Neuronal migration protein doublecortin (Dcx) in Mus musculus

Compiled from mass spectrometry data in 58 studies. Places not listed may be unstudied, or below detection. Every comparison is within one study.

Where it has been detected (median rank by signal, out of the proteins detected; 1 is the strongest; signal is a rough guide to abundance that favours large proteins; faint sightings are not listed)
- embryonic cerebral cortex — no. 88 of 6200 (2 studies, 83 to 92)
- cortical neurons (Mus musculus with West Nile virus) — no. 81 of 4800 (1 study)
- cortical neurons — no. 170 of 5200 (8 studies, middle half 150 to 380)
- inhibitory forebrain neurons — no. 180 of 3800 (1 study)
- hippocampal graft (Homo sapiens with Mus musculus) — no. 360 of 7600 (1 study)
- primary neurons — no. 320 of 5000 (2 studies)
- cortical cultures (Mus musculus with Human alphaherpesvirus 1) — no. 400 of 4100 (1 study)
- neocortex — no. 540 of 5100 (1 study)
- embryo head — no. 680 of 7400 (1 study)
- hippocampal neurons — no. 750 of 8000 (1 study)
- neuroblastoma tumor — no. 1100 of 8200 (2 studies, 950 to 1200)
- cortical cultures — no. 610 of 2700 (2 studies, 500 to 710)
- cortical projection neurons — no. 530 of 1400 (1 study)
- cultured hippocampal neurons — no. 950 of 4400 (1 study)
- neural stem cells — no. 1100 of 6200 (2 studies, 360 to 1900)
- spinal cord stem cell cultures — no. 1200 of 4900 (1 study)
- mixed forebrain culture — no. 1000 of 3300 (1 study)
- lung tumor — no. 1200 of 4400 (1 study)
- brainstem — no. 1200 of 3300 (1 study)
- cortico-hippocampal neurons — no. 1400 of 3800 (1 study)
- MIN6 cells — no. 1700 of 5600 (2 studies, 940 to 2500)
- forebrain excitatory neurons — no. 1700 of 4700 (1 study)
- hippocampal slice culture — no. 1100 of 1800 (1 study)
- neural progenitor cells — no. 2100 of 4300 (2 studies, 560 to 3600)
- tail tendon — no. 1600 of 2300 (1 study)
- spinal cord — no. 2000 of 3300 (1 study)
- pancreatic islets — no. 3600 of 8400 (3 studies, 2200 to 4800)
- spleen — no. 3900 of 7800 (2 studies, 2700 to 5100)
- nucleus accumbens — no. 3300 of 5400 (1 study)
- cortex — no. 3900 of 6700 (1 study)
- NIH-3T3 cells — no. 3600 of 5700 (1 study)
- pancreatic epithelial cells — no. 3600 of 5400 (1 study)
- hippocampus — no. 4200 of 6800 (7 studies, 160 to 5800)
- colon — no. 5100 of 8800 (1 study)

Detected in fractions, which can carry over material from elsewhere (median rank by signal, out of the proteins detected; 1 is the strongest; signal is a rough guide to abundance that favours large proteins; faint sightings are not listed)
- cortical cultures, culture medium (Mus musculus with Human alphaherpesvirus 1) — no. 240 of 2600 (1 study)
- cortical cultures, culture medium — no. 270 of 2500 (1 study)
- cortical neurons, axons — no. 240 of 1100 (1 study)
- hippocampus, synaptosomes — no. 1200 of 5000 (1 study)

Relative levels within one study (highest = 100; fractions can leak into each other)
- brain 100, kidney 20, liver 19
- fractions of neural stem cells: nucleus 100, whole 60, cytosol 37
- olfactory bulb 100, frontal cortex 22, septum 20, hippocampus 19, down to tectum 9

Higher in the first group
- cerebral cortex of 10-day-old mice | Pex2 knockout vs control | 1.5x (n=5)
- neocortex lysate of CD-1 mice | E15.5 vs E14 | 2.3x (n=3)
- polysome fraction from neocortex of CD-1 mice | E17 vs E15.5 | 2.5x (n=3)

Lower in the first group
- brain of C57BL/6J mice | 4 weeks vs 1 week of age | 8x (n=9)
- microdissected small cell lung cancer tumor areas from formalin-fixed lungs of RPF genetically engineered mice | cisplatin-treated repopulating lesions vs vehicle-treated central lesions | 21x (n=4)
- microdissected small cell lung cancer tumor areas from formalin-fixed lungs of RPF genetically engineered mice | cisplatin-treated alveolar lesions vs vehicle-treated central lesions | 16x (n=3)

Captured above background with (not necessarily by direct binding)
- BioID streptavidin pull-downs from cultured mouse cortical neurons | RHEB BioID pull-down vs luciferase BioID control | 3.5x (n=3)

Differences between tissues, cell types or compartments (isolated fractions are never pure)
- Mus musculus | GFP-positive interneurons vs GFP-negative cells, both from sham mice | 12x higher (n=6)
- Mus musculus | GFP-positive interneurons vs GFP-negative cells, both sham | 24x higher (n=6)
- Mus musculus | kidney vs brain | 5x lower (n=2)
- Mus musculus | liver vs brain | 5.3x lower (n=2)
- mouse neural stem cells | nucleus vs whole cell input | 1.6x higher (n=4)
- mouse neural stem cells | nucleus vs cytosol | 2.6x higher (n=4)

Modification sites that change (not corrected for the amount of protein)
- S265 phosphorylation (O88809): cultured hippocampal neurons from mouse embryos (DIV21) | high KCl (56 mM, 5 min) vs low KCl (5.6 mM, 5 min) | 2.1x higher (n=4)
- S287 phosphorylation (O88809): cultured hippocampal neurons from mouse embryos (DIV21) | high KCl (56 mM, 5 min) vs low KCl (5.6 mM, 5 min) | 1.9x lower (n=4)
- S342 phosphorylation (O88809): cultured hippocampal neurons from mouse embryos (DIV21) | high KCl (56 mM, 5 min) vs low KCl (5.6 mM, 5 min) | 1.8x higher (n=4)
- T289 phosphorylation (O88809): cultured hippocampal neurons from mouse embryos (DIV21) | high KCl (56 mM, 5 min) vs low KCl (5.6 mM, 5 min) | 2.3x lower (n=4)